Psmd10 (26S proteasome non-ATPase regulatory subunit 10) in Rattus norvegicus

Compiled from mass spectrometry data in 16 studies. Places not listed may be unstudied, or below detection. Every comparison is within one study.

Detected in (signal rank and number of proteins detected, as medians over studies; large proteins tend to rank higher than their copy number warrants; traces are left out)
• skeletal muscle [#230 of 1700 (1 study)]
• spleen [#420 of 2600 (1 study)]
• spinal cord [#2000 of 7100 (1 study)]
• brain [#2000 of 5500 (2 studies, 460 to 3500)]
• lung [#2900 of 6400 (2 studies, 270 to 5500)]
• INS-1 832/13 cells [#2100 of 3200 (1 study)]
• PC12 cells [#2300 of 3600 (1 study)]
• spermatids [#2600 of 4200 (1 study)]
• nucleus accumbens [#2800 of 4600 (1 study)]
• frontal cortex [#3600 of 6700 (1 study)]
• NR8383 cells [#3400 of 6000 (1 study)]
• neurointermediate lobe of pituitary [#4300 of 7800 (1 study)]
• INS-1E cells [#5300 of 10000 (1 study)]
• hippocampus [#5000 of 8500 (2 studies, 4400 to 5600)]
• bone marrow mesenchymal stromal cells [#5000 of 7300 (1 study)]

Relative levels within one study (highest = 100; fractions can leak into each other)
• skeletal muscle 100, heart 60, lung 52, liver 47, down to spleen 32
• fractions of INS-1E cells: cytoplasm 100, whole 33, nucleus 5, membranes 3

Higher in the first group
• 3 days of differentiation vs undifferentiated myoblasts, in membrane-enriched fraction of rat L6 myoblast cell line differentiated into myotubes: 1.7x (n=3)
• 7-day myotubes vs undifferentiated myoblasts, in membrane-enriched fraction of rat L6 myoblast cell line differentiated into myotubes: 1.8x (n=3)

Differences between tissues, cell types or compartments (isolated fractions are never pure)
• cytoplasm vs total lysate, in Rattus norvegicus INS-1E cells: 2.4x higher (n=3)
• membrane fraction vs total lysate, in Rattus norvegicus INS-1E cells: 15x lower (n=3)
• nucleus vs total lysate, in Rattus norvegicus INS-1E cells: 6.7x lower (n=3)